Title: Neurospora crassa NCU07855 (FAR1 domain-containing protein)

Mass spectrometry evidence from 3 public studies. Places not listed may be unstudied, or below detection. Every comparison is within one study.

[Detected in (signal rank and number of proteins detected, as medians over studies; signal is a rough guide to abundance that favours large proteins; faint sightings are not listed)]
• conidia	no. 1300 of 3600 (1 study)
• cultured cells	no. 1700 of 3200 (2 studies, 1600 to 1800)
• mycelium	no. 2000 of 3600 (1 study)